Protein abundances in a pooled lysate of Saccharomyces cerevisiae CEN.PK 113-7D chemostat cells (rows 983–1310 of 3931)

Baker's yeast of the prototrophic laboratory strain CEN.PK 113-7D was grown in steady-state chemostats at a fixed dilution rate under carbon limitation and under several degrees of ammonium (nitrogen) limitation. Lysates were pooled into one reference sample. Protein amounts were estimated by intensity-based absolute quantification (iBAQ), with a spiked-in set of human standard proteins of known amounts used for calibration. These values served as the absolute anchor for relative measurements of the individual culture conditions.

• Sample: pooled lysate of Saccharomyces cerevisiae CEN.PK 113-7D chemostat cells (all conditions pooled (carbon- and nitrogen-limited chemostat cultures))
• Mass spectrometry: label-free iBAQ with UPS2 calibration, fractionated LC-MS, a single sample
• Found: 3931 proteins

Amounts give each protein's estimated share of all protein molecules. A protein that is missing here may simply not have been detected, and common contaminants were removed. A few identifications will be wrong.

• QRI1	44 ppm
• NAS6	44 ppm
• SPF1	44 ppm
• YHR112C	43 ppm
• CBR1	43 ppm
• EFG1	43 ppm
• ERG29	43 ppm
• KRR1	43 ppm
• URA4	43 ppm
• PNO1	43 ppm
• APL2	43 ppm
• YKR018C	43 ppm
• FES1	42 ppm
• MYO2	42 ppm
• MSC7	42 ppm
• YMC2	42 ppm
• PDX3	42 ppm
• GIM4	42 ppm
• MSL5	42 ppm
• ARA2	42 ppm
• AGX1	42 ppm
• SPC2	42 ppm
• CDC31	42 ppm
• CDC3	42 ppm
• SPN1	42 ppm
• MRPL20	41 ppm
• RPC17	41 ppm
• NSR1	41 ppm
• FPR2	41 ppm
• CEX1	41 ppm
• TUM1	41 ppm
• XRN1	41 ppm
• TRE1	41 ppm
• SRY1	41 ppm
• TMA16	41 ppm
• UBA3	41 ppm
• APS1	41 ppm
• EMI2	41 ppm
• YMR074C	40 ppm
• RPC25	40 ppm
• KTR1	40 ppm
• YML079W	40 ppm
• REP1	40 ppm
• RSN1	40 ppm
• HIS2	40 ppm
• RRP15	40 ppm
• MTR4	40 ppm
• KTR3	40 ppm
• DJP1	40 ppm
• HEM1	40 ppm
• ARE2	39 ppm
• OLE1	39 ppm
• TPS2	39 ppm
• GPA1	39 ppm
• SSO2	39 ppm
• RPP1	39 ppm
• MNN2	39 ppm
• TVP38	39 ppm
• SLA2	39 ppm
• PNC1	38 ppm
• CBF1	38 ppm
• BNA3	38 ppm
• NOC2	38 ppm
• MXR1	38 ppm
• CUE5	38 ppm
• NIC96	38 ppm
• MLC1	38 ppm
• TOM5	38 ppm
• MSC6	38 ppm
• PUS1	38 ppm
• OPI1	38 ppm
• KEI1	38 ppm
• KRI1	38 ppm
• TPM1	37 ppm
• FET5	37 ppm
• SAC1	37 ppm
• ALO1	37 ppm
• SNX3	37 ppm
• YCT1	37 ppm
• TAF14	37 ppm
• MRP2	37 ppm
• EMG1	37 ppm
• PET100	37 ppm
• RPF2	37 ppm
• COP1	37 ppm
• MDM20	37 ppm
• ADD66	37 ppm
• LYS4	37 ppm
• DYN2	37 ppm
• MTL1	37 ppm
• PPX1	37 ppm
• HSP12	36 ppm
• UTP6	36 ppm
• SUB1	36 ppm
• SYP1	36 ppm
• DLD2	36 ppm
• TPK2	36 ppm
• DAP2	36 ppm
• GSH1	36 ppm
• MRPS28	36 ppm
• NCB2	36 ppm
• ABP1	36 ppm
• DST1	36 ppm
• IMP4	36 ppm
• SPT6	36 ppm
• HEM13	36 ppm
• PRP43	36 ppm
• PAC10	35 ppm
• GOR1	35 ppm
• MET2	35 ppm
• YML131W	35 ppm
• HPT1	35 ppm
• LYP1	35 ppm
• RFS1	35 ppm
• DNM1	35 ppm
• NAM9	35 ppm
• YNR034W-A	35 ppm
• TOM20	35 ppm
• VSB1	35 ppm
• IXR1	35 ppm
• CMK2	35 ppm
• MRPL51	35 ppm
• ETR1	35 ppm
• RPB2	35 ppm
• SRP68	35 ppm
• TIM10	35 ppm
• PDX1	35 ppm
• UTP8	35 ppm
• NSG1	34 ppm
• UGA1	34 ppm
• APS2	34 ppm
• RRP46	34 ppm
• SMD1	34 ppm
• PAM17	34 ppm
• PUF3	34 ppm
• UBP1	34 ppm
• COX1	34 ppm
• DCW1	34 ppm
• HUL5	34 ppm
• YMR315W	34 ppm
• WHI2	34 ppm
• TUP1	34 ppm
• PAT1	34 ppm
• TRM1	34 ppm
• SRM1	34 ppm
• SOL2	34 ppm
• RPC11	34 ppm
• HEK2	34 ppm
• PAP1	34 ppm
• RAD23	34 ppm
• LEM3	34 ppm
• NAT1	34 ppm
• PST2	34 ppm
• CRH1	33 ppm
• RTT103	33 ppm
• CYC8	33 ppm
• TMA108	33 ppm
• MGE1	33 ppm
• SRP101	33 ppm
• MSC1	33 ppm
• JEN1	33 ppm
• PLP2	33 ppm
• CSR1	33 ppm
• WBP1	33 ppm
• TAN1	33 ppm
• PCS60	33 ppm
• YCP4	33 ppm
• SNL1	33 ppm
• MCA1	33 ppm
• NUP159	33 ppm
• BRX1	33 ppm
• UBC7	32 ppm
• PGA3	32 ppm
• MIX23	32 ppm
• MET22	32 ppm
• OPI10	32 ppm
• PNP1	32 ppm
• CAF16	32 ppm
• CKB1	32 ppm
• FSH3	32 ppm
• YOL098C	32 ppm
• GCD2	32 ppm
• CDC73	32 ppm
• DAD2	32 ppm
• SCS2	32 ppm
• UTP10	32 ppm
• YKL063C	32 ppm
• YAT2	32 ppm
• VTC2	32 ppm
• NMT1	32 ppm
• ANT1	31 ppm
• BCP1	31 ppm
• ARG8	31 ppm
• RTG2	31 ppm
• DIM1	31 ppm
• ERG4	31 ppm
• NCA2	31 ppm
• PAN5	31 ppm
• RPA135	31 ppm
• LCB2	31 ppm
• IMG2	31 ppm
• SCW10	31 ppm
• EMC1	31 ppm
• YRO2	31 ppm
• HSE1	31 ppm
• RIX7	31 ppm
• EMC4	31 ppm
• CGI121	31 ppm
• CKA1	31 ppm
• SPE3	31 ppm
• SAP190	31 ppm
• RRP45	30 ppm
• PRR1	30 ppm
• HTL1	30 ppm
• YHI9	30 ppm
• MRPL40	30 ppm
• COT1	30 ppm
• BDH1	30 ppm
• MRPL39	30 ppm
• YNL035C	30 ppm
• TIM8	30 ppm
• TVP23	30 ppm
• MSS116	30 ppm
• WTM1	30 ppm
• AIM6	30 ppm
• CBC2	30 ppm
• ERV2	30 ppm
• DDI1	30 ppm
• NNR2	30 ppm
• MCY1	30 ppm
• SSO1	29 ppm
• TCD2	29 ppm
• MIC60	29 ppm
• BIO2	29 ppm
• KRE33	29 ppm
• OSH7	29 ppm
• SLY1	29 ppm
• KSH1	29 ppm
• APT2	29 ppm
• HOG1	29 ppm
• DBP9	29 ppm
• RIM2	29 ppm
• NPA3	29 ppm
• KGD2	29 ppm
• ECM29	29 ppm
• PMT1	29 ppm
• FMP40	29 ppm
• IKI3	29 ppm
• MZM1	28 ppm
• GRX4	28 ppm
• BZZ1	28 ppm
• PMR1	28 ppm
• MAK16	28 ppm
• VPS24	28 ppm
• TPK3	28 ppm
• BDF1	28 ppm
• YBT1	28 ppm
• BNA4	28 ppm
• AIM9	28 ppm
• CAB2	28 ppm
• TCA17	28 ppm
• NOP9	28 ppm
• RAS2	28 ppm
• POP5	28 ppm
• IMP3	28 ppm
• RSP5	28 ppm
• MNN11	28 ppm
• COQ1	28 ppm
• GCD7	27 ppm
• TAF10	27 ppm
• CHS5	27 ppm
• ABF1	27 ppm
• APL5	27 ppm
• PPT1	27 ppm
• URA10	27 ppm
• PIS1	27 ppm
• SRP40	27 ppm
• POL5	27 ppm
• HEM12	27 ppm
• CAB4	27 ppm
• SEC65	27 ppm
• RRP3	27 ppm
• DBP5	27 ppm
• SBH1	27 ppm
• RSC8	27 ppm
• RNA14	27 ppm
• CTR9	27 ppm
• PRO1	27 ppm
• SAM3	27 ppm
• ARC19	27 ppm
• YGL041W-A	27 ppm
• SIL1	27 ppm
• FTH1	27 ppm
• NUP188	27 ppm
• OST1	26 ppm
• CBP3	26 ppm
• TRM8	26 ppm
• FAA4	26 ppm
• SHE4	26 ppm
• GIS2	26 ppm
• FUS3	26 ppm
• ADH4	26 ppm
• NOG2	26 ppm
• SNF1	26 ppm
• IVY1	26 ppm
• YFR006W	26 ppm
• YER134C	26 ppm
• DCS1	26 ppm
• MAP2	26 ppm
• ALG12	26 ppm
• TAF6	26 ppm
• MIC26	26 ppm
• BUD20	26 ppm
• VAC14	26 ppm
• NUP84	25 ppm
• ERO1	25 ppm
• PTM1	25 ppm
• YJL206C	25 ppm
• POM33	25 ppm
• YKL107W	25 ppm
• QCR8	25 ppm
• MRPL23	25 ppm
• SCH9	25 ppm
• YKL033W-A	25 ppm
• GSY2	25 ppm
• POS5	25 ppm
• YHR138C	25 ppm
• RAF1	25 ppm